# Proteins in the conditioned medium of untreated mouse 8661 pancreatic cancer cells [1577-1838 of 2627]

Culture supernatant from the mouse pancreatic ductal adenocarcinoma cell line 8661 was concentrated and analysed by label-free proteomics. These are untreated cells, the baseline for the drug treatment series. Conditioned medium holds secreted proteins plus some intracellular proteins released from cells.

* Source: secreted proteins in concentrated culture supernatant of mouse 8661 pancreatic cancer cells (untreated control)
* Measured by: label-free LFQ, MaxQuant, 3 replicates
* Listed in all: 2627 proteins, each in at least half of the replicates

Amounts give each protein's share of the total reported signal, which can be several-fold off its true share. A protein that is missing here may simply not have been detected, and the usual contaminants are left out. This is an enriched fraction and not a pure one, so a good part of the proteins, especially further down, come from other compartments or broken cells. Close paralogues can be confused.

* Acy1 Aminoacylase-1; 18 ppm, annotated in: cytoplasm
* Chmp4b Charged multivesicular body protein 4b; 18 ppm, annotated in: cytoplasm and cytosol
* Arf4 ADP-ribosylation factor 4; 18 ppm, annotated in: Golgi and membrane
* Cad Multifunctional protein CAD; 18 ppm, annotated in: cytoplasm and nucleus
* Ppih Peptidyl-prolyl cis-trans isomerase H; 18 ppm, annotated in: nucleus and cytoplasm
* Rab2a/Rab2b Ras-related protein Rab-2A; 18 ppm, annotated in: endoplasmic reticulum and melanosome
* Mmp3 Stromelysin-1; 18 ppm, annotated in: secreted and extracellular space
* Ivl Involucrin; 18 ppm, annotated in: cytoplasm
* Hypk Huntingtin-interacting protein K; 18 ppm, annotated in: nucleus and cytoplasm
* Fxr1 RNA-binding protein FXR1; 18 ppm, annotated in: cytoplasm and cytoplasmic ribonucleoprotein granule
* Sec23b Protein transport protein Sec23B; 18 ppm, annotated in: cytoplasmic vesicle and copii-coated vesicle membrane
* Cyb5r3 NADH-cytochrome b5 reductase 3; 17 ppm, annotated in: endoplasmic reticulum and mitochondrion
* Sec22b Vesicle-trafficking protein SEC22b; 17 ppm, annotated in: endoplasmic reticulum and Golgi
* Sdhb Succinate dehydrogenase [ubiquinone] iron-sulfur subunit, mitochondrial; 17 ppm, seen in 2 of 3, annotated in: mitochondrion
* Pabpc4 Polyadenylate-binding protein; 17 ppm
* Sugt1 Protein SGT1 homolog; 17 ppm, annotated in: cytoplasm and nucleus
* Ftl1 Ferritin light chain 1; 17 ppm, annotated in: cytoplasm and cytoplasmic vesicle
* Dek Protein DEK; 17 ppm, annotated in: nucleus
* Cpsf1 Cleavage and polyadenylation specificity factor subunit 1; 17 ppm, annotated in: nucleus and nucleoplasm
* Znf207 BUB3-interacting and GLEBS motif-containing protein ZNF207; 17 ppm, annotated in: nucleus and chromosome
* Pfdn1 Prefoldin subunit 1; 17 ppm
* Aldh1a3 Retinaldehyde dehydrogenase 3; 17 ppm, annotated in: cytoplasm
* Pdxdc1 Pyridoxal-dependent decarboxylase domain-containing protein 1; 17 ppm
* Tra2a Transformer-2 protein homolog alpha; 17 ppm, seen in 2 of 3, annotated in: nucleus
* Atxn10 Ataxin-10; 17 ppm, annotated in: cytoplasm and perinuclear region
* Rtn3 Reticulon-3; 17 ppm, annotated in: endoplasmic reticulum and Golgi
* Dtd2 D-aminoacyl-tRNA deacylase 2; 17 ppm, seen in 2 of 3, annotated in: cytoplasm
* Rsl1d1 Ribosomal L1 domain-containing protein 1; 17 ppm, annotated in: nucleus and nucleolus
* Nptx1 Neuronal pentraxin-1; 17 ppm, annotated in: secreted and cytoplasmic vesicle
* Cdk6 Cyclin-dependent kinase 6; 17 ppm, annotated in: cytoplasm and nucleus
* Fen1 Flap endonuclease 1; 17 ppm, annotated in: nucleus and nucleolus
* Emilin1 EMILIN-1; 16 ppm, annotated in: secreted and extracellular space
* Sod2 Superoxide dismutase [Mn], mitochondrial; 16 ppm, annotated in: mitochondrion
* Dlg1 Disks large homolog 1; 16 ppm, annotated in: cell membrane and basolateral cell membrane
* Gmppb Mannose-1-phosphate guanylyltransferase catalytic subunit beta; 16 ppm, annotated in: cytoplasm
* Tcerg1 Transcription elongation regulator 1; 16 ppm, annotated in: nucleus
* Tkfc Triokinase/FMN cyclase; 16 ppm
* Cdk1 Cyclin-dependent kinase 1; 16 ppm, annotated in: nucleus and cytoplasm
* Ago2 Protein argonaute-2; 16 ppm, annotated in: cytoplasm and p-body
* Echs1 Enoyl-CoA hydratase, mitochondrial; 16 ppm, annotated in: mitochondrion
* Ppp4c Serine/threonine-protein phosphatase 4 catalytic subunit; 16 ppm, annotated in: cytoplasm and nucleus
* Pawr PRKC apoptosis WT1 regulator protein; 16 ppm, annotated in: cytoplasm and nucleus
* Fblim1 Filamin-binding LIM protein 1; 16 ppm, annotated in: cell junction and focal adhesion
* Vapb Vesicle-associated membrane protein-associated protein B; 16 ppm, annotated in: endoplasmic reticulum
* Podxl Podocalyxin; 16 ppm, annotated in: apical cell membrane and cell projection
* Hspa4l Heat shock 70 kDa protein 4L; 16 ppm, annotated in: cytoplasm and nucleus
* Ddx59 Probable ATP-dependent RNA helicase DDX59; 16 ppm, annotated in: cytoplasm and nucleus
* Dynlrb1 Dynein light chain roadblock-type 1; 16 ppm, annotated in: cytoplasm and cytoskeleton
* Urod Uroporphyrinogen decarboxylase; 16 ppm, annotated in: cytoplasm and cytosol
* Usp7 Ubiquitin carboxyl-terminal hydrolase 7; 16 ppm, annotated in: nucleus and cytoplasm
* Mapk3 Mitogen-activated protein kinase 3; 16 ppm, annotated in: cytoplasm and nucleus
* Cd82 CD82 antigen; 16 ppm, annotated in: cell membrane and cytoplasmic vesicle
* Slk STE20-like serine/threonine-protein kinase; 16 ppm, annotated in: cytoplasm
* Rbm39 RNA-binding protein 39; 16 ppm, annotated in: nucleus
* Src Proto-oncogene tyrosine-protein kinase Src; 16 ppm, annotated in: cell membrane and mitochondrion
* Dcbld2 Discoidin, CUB and LCCL domain-containing protein 2; 16 ppm, annotated in: membrane
* Tbl1x F-box-like/WD repeat-containing protein TBL1X; 16 ppm, annotated in: nucleus
* Meltf Melanotransferrin; 16 ppm, annotated in: cell membrane
* Strbp Spermatid perinuclear RNA-binding protein; 16 ppm, annotated in: cytoplasm and cytoskeleton
* Tpk1 Thiamine pyrophosphokinase 1; 16 ppm
* Ifi211/Ifi205a Interferon-activable protein 211; 16 ppm, annotated in: nucleus
* Pear1 Platelet endothelial aggregation receptor 1; 16 ppm, annotated in: cell membrane and cell projection
* Aimp2 Aminoacyl tRNA synthase complex-interacting multifunctional protein 2; 16 ppm, annotated in: cytoplasm and cytosol
* Oplah 5-oxoprolinase; 15 ppm, annotated in: cytoplasm and cytosol
* Arpin Arpin; 15 ppm, annotated in: cell projection and lamellipodium
* Efhd2 EF-hand domain-containing protein D2; 15 ppm, annotated in: membrane raft
* Jmjd7 Bifunctional peptidase and (3S)-lysyl hydroxylase Jmjd7; 15 ppm, annotated in: nucleus and cytoplasm
* Cpd Carboxypeptidase D; 15 ppm, annotated in: cell membrane
* Acbd3 Golgi resident protein GCP60; 15 ppm, annotated in: Golgi and mitochondrion
* Glmp Glycosylated lysosomal membrane protein; 15 ppm, annotated in: lysosome
* Gipc2 PDZ domain-containing protein GIPC2; 15 ppm, annotated in: cytoplasm
* Pomgnt1 Protein O-linked-mannose beta-1,2-N-acetylglucosaminyltransferase 1; 15 ppm, annotated in: Golgi
* Nek9 Serine/threonine-protein kinase Nek9; 15 ppm, annotated in: cytoplasm and nucleus
* Plxnb1 Plexin-B1; 15 ppm, annotated in: cell membrane
* Rbbp6 E3 ubiquitin-protein ligase RBBP6; 15 ppm, annotated in: nucleus and nucleolus
* Fkbp5 Peptidyl-prolyl cis-trans isomerase FKBP5; 15 ppm, annotated in: cytoplasm and nucleus
* Ca13 Carbonic anhydrase 13; 15 ppm
* Parp1 Poly [ADP-ribose] polymerase 1; 15 ppm, annotated in: chromosome and nucleus
* Igf1 Insulin-like growth factor 1; 15 ppm, annotated in: secreted
* Nup98 Nuclear pore complex protein Nup98-Nup96; 15 ppm, annotated in: nucleus and nuclear pore complex
* Vars2 Valine--tRNA ligase, mitochondrial; 15 ppm, annotated in: mitochondrion
* C1qtnf3 Complement C1q tumor necrosis factor-related protein 3; 15 ppm, annotated in: secreted
* Naxd ATP-dependent (S)-NAD(P)H-hydrate dehydratase; 15 ppm, annotated in: mitochondrion
* Prpsap1 Phosphoribosyl pyrophosphate synthase-associated protein 1; 15 ppm
* Apip Methylthioribulose-1-phosphate dehydratase; 15 ppm, seen in 2 of 3, annotated in: cytoplasm
* Prkag1 5'-AMP-activated protein kinase subunit gamma-1; 15 ppm
* Lancl1 Glutathione S-transferase LANCL1; 15 ppm, annotated in: cytoplasm and cell membrane
* Bmp4 Bone morphogenetic protein 4; 15 ppm, annotated in: secreted and extracellular space
* Fam3a Protein FAM3A; 15 ppm, annotated in: secreted
* Nudt9 ADP-ribose pyrophosphatase, mitochondrial; 15 ppm, annotated in: mitochondrion
* Gabarapl2 Gamma-aminobutyric acid receptor-associated protein-like 2; 15 ppm, annotated in: cytoplasmic vesicle and autophagosome
* Cgn Cingulin; 15 ppm, annotated in: cell junction and tight junction
* Prpsap2 Phosphoribosyl pyrophosphate synthase-associated protein 2; 15 ppm
* Gstm5 Glutathione S-transferase Mu 5; 15 ppm, annotated in: cytoplasm
* Pds5a Sister chromatid cohesion protein PDS5 homolog A; 15 ppm, annotated in: nucleus
* Scrn1 Secernin-1; 15 ppm, annotated in: cytoplasm
* Spag9 C-Jun-amino-terminal kinase-interacting protein 4; 15 ppm, annotated in: cytoplasm and perinuclear region
* Mta2 Metastasis-associated protein MTA2; 15 ppm, annotated in: nucleus
* Ranbp3 Ran-binding protein 3; 15 ppm, annotated in: cytoplasm and nucleus
* Serpinb1a Leukocyte elastase inhibitor A; 15 ppm, annotated in: secreted and cytoplasm
* Ipo4 Importin-4; 14 ppm, annotated in: cytoplasm and nucleus
* Timm8a1 Mitochondrial import inner membrane translocase subunit Tim8 A; 14 ppm, annotated in: mitochondrion
* Myo1e Unconventional myosin-Ie; 14 ppm, annotated in: cytoplasm and cell junction
* Iah1 Isoamyl acetate-hydrolyzing esterase 1 homolog; 14 ppm
* Xrn2 5'-3' exoribonuclease 2; 14 ppm, seen in 2 of 3, annotated in: nucleus and nucleolus
* Aox2 Aldehyde oxidase 2; 14 ppm, annotated in: cytoplasm
* Bgn Biglycan; 14 ppm, seen in 2 of 3, annotated in: secreted and extracellular space
* Psme3 Proteasome activator complex subunit 3; 14 ppm, annotated in: nucleus and cytoplasm
* Eea1 Early endosome antigen 1; 14 ppm, annotated in: cytoplasm and early endosome membrane
* Lcmt1 Leucine carboxyl methyltransferase 1; 14 ppm
* Nsf Vesicle-fusing ATPase; 14 ppm, annotated in: cytoplasm
* Ccdc25 Coiled-coil domain-containing protein 25; 14 ppm, annotated in: cell membrane and endomembrane system
* Prps1 Ribose-phosphate pyrophosphokinase 1; 14 ppm
* Brix1 Ribosome biogenesis protein BRX1 homolog; 14 ppm, annotated in: nucleus and nucleolus
* Atp6v1h V-type proton ATPase subunit H; 14 ppm, annotated in: cytoplasmic vesicle and clathrin-coated vesicle membrane
* Acvr1b Activin receptor type-1B; 14 ppm, annotated in: cell membrane
* Fermt2 Fermitin family homolog 2; 14 ppm, annotated in: cytoplasm and cell cortex
* Col4a1 Collagen alpha-1(IV) chain; 14 ppm, annotated in: secreted and extracellular space
* Ap1g1 AP-1 complex subunit gamma-1; 14 ppm, annotated in: Golgi and cytoplasmic vesicle
* Ddx42 ATP-dependent RNA helicase DDX42; 14 ppm, annotated in: cytoplasm and nucleus
* Sema6d Semaphorin-6D; 14 ppm, annotated in: cell membrane
* Cnn2 Calponin-2; 14 ppm
* Lrpap1 Alpha-2-macroglobulin receptor-associated protein; 14 ppm, annotated in: rough endoplasmic reticulum lumen and endoplasmic reticulum
* Wdr12 Ribosome biogenesis protein WDR12; 14 ppm, annotated in: nucleus and nucleolus
* Upf1 Regulator of nonsense transcripts 1; 14 ppm, seen in 2 of 3, annotated in: cytoplasm and p-body
* Pfdn6 Prefoldin subunit 6; 14 ppm
* Brd3 Bromodomain-containing protein 3; 14 ppm, annotated in: nucleus and chromosome
* Mgat3 Beta-1,4-mannosyl-glycoprotein 4-beta-N-acetylglucosaminyltransferase; 14 ppm, annotated in: Golgi
* Ireb2 Iron-responsive element-binding protein 2; 14 ppm, seen in 2 of 3, annotated in: cytoplasm
* Mapk14 Mitogen-activated protein kinase 14; 14 ppm, annotated in: cytoplasm and nucleus
* Dnm1l Dynamin-1-like protein; 14 ppm, annotated in: cytoplasm and cytosol
* Acot2 Acyl-coenzyme A thioesterase 2, mitochondrial; 14 ppm, annotated in: mitochondrion
* Xdh Xanthine dehydrogenase/oxidase; 14 ppm, annotated in: cytoplasm and peroxisome
* Gtf2i General transcription factor II-I; 14 ppm, annotated in: cytoplasm and nucleus
* Sart3 Spliceosome associated factor 3, U4/U6 recycling protein; 14 ppm, annotated in: nucleus and nucleoplasm
* Aifm1 Apoptosis-inducing factor 1, mitochondrial; 14 ppm, annotated in: mitochondrion and cytoplasm
* Ptgr2 Prostaglandin reductase 2; 13 ppm, annotated in: cytoplasm
* Mrps22 Small ribosomal subunit protein mS22; 13 ppm, annotated in: mitochondrion
* Ppl Periplakin; 13 ppm, annotated in: cell junction and desmosome
* Syne1 Nesprin-1; 13 ppm, annotated in: nucleus and cytoplasm
* Skic8 Superkiller complex protein 8; 13 ppm, annotated in: nucleus and cytoplasm
* Rab6a/Rab6b Ras-related protein Rab-6A; 13 ppm, annotated in: Golgi and cytoplasmic vesicle
* Mmp15 Matrix metalloproteinase-15; 13 ppm, annotated in: membrane
* Eif4a2 Eukaryotic initiation factor 4A-II; 13 ppm
* Adgrg1 Adhesion G-protein coupled receptor G1; 13 ppm, annotated in: cell membrane and secreted
* Strn Striatin; 13 ppm, annotated in: cytoplasm and membrane
* Acss2 Acetyl-coenzyme A synthetase, cytoplasmic; 13 ppm, annotated in: cytoplasm and cytosol
* Naa50 N-alpha-acetyltransferase 50; 13 ppm, annotated in: cytoplasm and nucleus
* Csde1 Cold shock domain-containing protein E1; 13 ppm, annotated in: cytoplasm and stress granule
* Mprip Myosin phosphatase Rho-interacting protein; 13 ppm, annotated in: cytoplasm and cytoskeleton
* Rpl22l1 Ribosomal protein eL22-like 1; 13 ppm
* Ranbp2 E3 SUMO-protein ligase RanBP2; 13 ppm, annotated in: nucleus and nuclear pore complex
* Golgb1 Golgin B1; 13 ppm
* Gnai2 Guanine nucleotide-binding protein G(i) subunit alpha-2; 13 ppm, seen in 2 of 3, annotated in: cytoplasm and cytoskeleton
* Csgalnact2 Chondroitin sulfate N-acetylgalactosaminyltransferase 2; 13 ppm, annotated in: Golgi
* Tgfbr1 TGF-beta receptor type-1; 13 ppm, annotated in: cell membrane and cell junction
* Msantd2 Myb/SANT-like DNA-binding domain-containing protein 2; 13 ppm
* Dhh Desert hedgehog protein; 13 ppm, annotated in: cell membrane and endoplasmic reticulum
* Brox BRO1 domain-containing protein BROX; 13 ppm, annotated in: nucleus
* Zranb2 Zinc finger Ran-binding domain-containing protein 2; 13 ppm, annotated in: nucleus
* Pdlim7 PDZ and LIM domain protein 7; 13 ppm, annotated in: cytoplasm and cytoskeleton
* Galm Galactose mutarotase; 13 ppm, annotated in: cytoplasm
* Hectd4 HECT domain E3 ubiquitin protein ligase 4; 13 ppm
* Lrig2 Leucine-rich repeats and immunoglobulin-like domains protein 2; 13 ppm, annotated in: cell membrane and cytoplasm
* Clint1 Clathrin interactor 1; 13 ppm, annotated in: cytoplasm and perinuclear region
* Fam234a Protein FAM234A; 13 ppm, annotated in: membrane
* Smarca5 SWI/SNF-related matrix-associated actin-dependent regulator of chromatin subfamily A member 5; 13 ppm, annotated in: nucleus and chromosome
* Hsd17b12 Very-long-chain 3-oxoacyl-CoA reductase; 13 ppm, annotated in: endoplasmic reticulum
* Rtn4rl1 Reticulon-4 receptor-like 1; 13 ppm, annotated in: cell membrane and membrane raft
* Smyd5 Protein-lysine N-trimethyltransferase SMYD5; 13 ppm, seen in 2 of 3, annotated in: cytoplasm
* Usp39 Ubiquitin carboxyl-terminal hydrolase 39; 13 ppm, annotated in: nucleus
* Ckb Creatine kinase B-type; 13 ppm, annotated in: cytoplasm and cytosol
* Nudt5 ADP-sugar pyrophosphatase; 13 ppm, annotated in: nucleus
* Tgfb2 Transforming growth factor beta-2 proprotein; 13 ppm, annotated in: secreted and extracellular space
* Suclg1 Succinate--CoA ligase [ADP/GDP-forming] subunit alpha, mitochondrial; 12 ppm, seen in 2 of 3, annotated in: mitochondrion
* Btf3 Transcription factor BTF3; 12 ppm, seen in 2 of 3, annotated in: cytoplasm and nucleus
* Urm1 Ubiquitin-related modifier 1; 12 ppm, annotated in: cytoplasm
* Qdpr Dihydropteridine reductase; 12 ppm
* Psmd4 26S proteasome non-ATPase regulatory subunit 4; 12 ppm
* Tspan9 Tetraspanin-9; 12 ppm, annotated in: membrane
* Plac9 Placenta-specific protein 9; 12 ppm, annotated in: secreted
* Jup Junction plakoglobin; 12 ppm, annotated in: cell junction and adherens junction
* Elp2 Elongator complex protein 2; 12 ppm, seen in 2 of 3, annotated in: cytoplasm and nucleus
* Snrpe Small nuclear ribonucleoprotein E; 12 ppm, seen in 2 of 3, annotated in: cytoplasm and cytosol
* Srp14 Signal recognition particle 14 kDa protein; 12 ppm, annotated in: cytoplasm
* Abcf1 ATP-binding cassette sub-family F member 1; 12 ppm, annotated in: cytoplasm and nucleus
* Cul2 Cullin-2; 12 ppm, annotated in: nucleus
* Rsf1 Remodeling and spacing factor 1; 12 ppm
* Havcr2 Hepatitis A virus cellular receptor 2 homolog; 12 ppm, annotated in: membrane and cell junction
* Ak1 Adenylate kinase isoenzyme 1; 12 ppm, annotated in: cytoplasm
* Pin1 Peptidyl-prolyl cis-trans isomerase NIMA-interacting 1; 12 ppm, annotated in: nucleus and cytoplasm
* Snx2 Sorting nexin-2; 12 ppm, seen in 2 of 3, annotated in: early endosome membrane and cell projection
* Gprc5a Retinoic acid-induced protein 3; 12 ppm, annotated in: cell membrane
* Srrm1 Serine/arginine repetitive matrix protein 1; 12 ppm, annotated in: nucleus
* Purb Transcriptional regulator protein Pur-beta; 12 ppm, annotated in: nucleus
* Man1c1 alpha-1,2-Mannosidase; 12 ppm
* Gcn1 Stalled ribosome sensor GCN1; 12 ppm, annotated in: cytoplasm
* Acadm Medium-chain specific acyl-CoA dehydrogenase, mitochondrial; 12 ppm, seen in 2 of 3, annotated in: mitochondrion
* Ppp1cc Serine/threonine-protein phosphatase PP1-gamma catalytic subunit; 12 ppm, annotated in: cytoplasm and nucleus
* Arl3 ADP-ribosylation factor-like protein 3; 12 ppm, annotated in: Golgi and cytoplasm
* Pym1 Partner of Y14 and mago; 12 ppm, annotated in: cytoplasm and nucleus
* Kif23 Kinesin-like protein KIF23; 12 ppm, annotated in: nucleus and cytoplasm
* Jmjd8 JmjC domain-containing protein 8; 12 ppm, annotated in: endoplasmic reticulum and cytoplasm
* Specc1l Cytospin-A; 12 ppm, annotated in: cytoplasm and cytoskeleton
* Acp5 Tartrate-resistant acid phosphatase type 5; 12 ppm, annotated in: lysosome
* Itgb8 Integrin beta-8; 12 ppm, annotated in: cell membrane
* Cpne3 Copine-3; 11 ppm, annotated in: nucleus and cytoplasm
* Cd151 CD151 antigen; 11 ppm, annotated in: cell membrane
* Prkaca/Prkacb cAMP-dependent protein kinase catalytic subunit alpha; 11 ppm, annotated in: cytoplasm and cell membrane
* Myo18a Unconventional myosin-XVIIIa; 11 ppm, annotated in: Golgi and cytoplasm
* Dst Dystonin; 11 ppm, annotated in: cytoplasm and cytoskeleton
* Sec24c SEC24 homolog C, COPII coat complex component; 11 ppm, seen in 2 of 3
* Sec24d SEC24 homolog D, COPII coat complex component; 11 ppm, seen in 2 of 3
* Rpia Ribose-5-phosphate isomerase; 11 ppm
* Bag1 BAG family molecular chaperone regulator 1; 11 ppm, annotated in: nucleus and cytoplasm
* Fkbp9 Peptidyl-prolyl cis-trans isomerase FKBP9; 11 ppm, seen in 2 of 3, annotated in: endoplasmic reticulum
* H2az2/H2az1 Histone H2A.V; 11 ppm, annotated in: nucleus and chromosome
* Angptl4 Angiopoietin-related protein 4; 11 ppm, annotated in: secreted and extracellular space
* Alad Delta-aminolevulinic acid dehydratase; 11 ppm, annotated in: cytoplasm and cytosol
* Rcc1 Regulator of chromosome condensation; 11 ppm, annotated in: nucleus and chromosome
* Lbr Delta(14)-sterol reductase LBR; 11 ppm, annotated in: nucleus and cytoplasm
* Pgm3 Phosphoacetylglucosamine mutase; 11 ppm
* Snx6 Sorting nexin-6; 11 ppm, annotated in: early endosome membrane and cytoplasmic vesicle
* Ogt UDP-N-acetylglucosamine--peptide N-acetylglucosaminyltransferase 110 kDa subunit; 11 ppm, annotated in: cytoplasm and nucleus
* Col1a2 Collagen alpha-2(I) chain; 11 ppm, annotated in: secreted and extracellular space
* Ogfr Opioid growth factor receptor; 11 ppm, annotated in: cytoplasm and nucleus
* Il1rap Interleukin-1 receptor accessory protein; 11 ppm, annotated in: cell membrane and secreted
* Esyt1 Extended synaptotagmin-1; 11 ppm, seen in 2 of 3, annotated in: endoplasmic reticulum and cell membrane
* Notch1 Neurogenic locus notch homolog protein 1; 11 ppm, annotated in: cell membrane and late endosome membrane
* Mix23 Protein MIX23; 11 ppm
* Snx27 Sorting nexin-27; 11 ppm, annotated in: early endosome membrane and cytoplasm
* Crot Peroxisomal carnitine O-octanoyltransferase; 11 ppm, annotated in: peroxisome
* Rragc/Rragd Ras-related GTP-binding protein C; 11 ppm, annotated in: cytoplasm and nucleus
* Wdr82 WD repeat-containing protein 82; 11 ppm, annotated in: nucleus and chromosome
* Skic3 Superkiller complex protein 3; 11 ppm, annotated in: cytoplasm and nucleus
* Sbds Ribosome maturation protein SBDS; 11 ppm, annotated in: cytoplasm and nucleus
* Ppp1cb Serine/threonine-protein phosphatase PP1-beta catalytic subunit; 11 ppm, annotated in: cytoplasm and nucleus
* Flnc Filamin-C; 11 ppm, annotated in: cytoplasm and membrane
* Scrn2 Secernin-2; 11 ppm
* Cxcl15 C-X-C motif chemokine 15; 11 ppm, annotated in: secreted
* Lsm6 U6 snRNA-associated Sm-like protein LSm6; 11 ppm, seen in 2 of 3, annotated in: cytoplasm and nucleus
* Prmt5 Protein arginine N-methyltransferase 5; 11 ppm, annotated in: cytoplasm and nucleus
* Gne Bifunctional UDP-N-acetylglucosamine 2-epimerase/N-acetylmannosamine kinase; 11 ppm, annotated in: cytoplasm and cytosol
* Larp1 La-related protein 1; 11 ppm, annotated in: cytoplasm and cytoplasmic granule
* Ube2h Ubiquitin-conjugating enzyme E2 H; 11 ppm
* Large1 Xylosyl- and glucuronyltransferase LARGE1; 11 ppm, annotated in: Golgi
* Cr1l Complement component receptor 1-like protein; 11 ppm, annotated in: membrane
* B3galt6 Beta-1,3-galactosyltransferase 6; 11 ppm, annotated in: Golgi
* Obsl1 Obscurin-like protein 1; 11 ppm, annotated in: cytoplasm and perinuclear region
* Ddx23 Probable ATP-dependent RNA helicase DDX23; 11 ppm
* Cryab Alpha-crystallin B chain; 11 ppm, annotated in: cytoplasm and cytosol
* Picalm Phosphatidylinositol-binding clathrin assembly protein; 11 ppm, annotated in: cell membrane and membrane
* Dipk2a Divergent protein kinase domain 2A; 11 ppm, annotated in: Golgi and cytoplasmic vesicle
* Utrn Utrophin; 11 ppm
* Hdac6 Protein deacetylase HDAC6; 10 ppm, annotated in: cytoplasm and cytoskeleton
* Ddah1 N(G),N(G)-dimethylarginine dimethylaminohydrolase 1; 10 ppm, seen in 2 of 3
* Ndst2 Bifunctional heparan sulfate N-deacetylase/N-sulfotransferase 2; 10 ppm, annotated in: Golgi
* Acp6 Lysophosphatidic acid phosphatase type 6; 10 ppm, annotated in: mitochondrion
* Fmod Fibromodulin; 10 ppm, annotated in: secreted and extracellular space
* Epb41 Protein 4.1; 10 ppm, annotated in: nucleus and cytoplasm
* Map2k2 Dual specificity mitogen-activated protein kinase kinase 2; 10 ppm, annotated in: cytoplasm and membrane
* Mmp19 Matrix metalloproteinase-19; 10 ppm, annotated in: cell membrane and secreted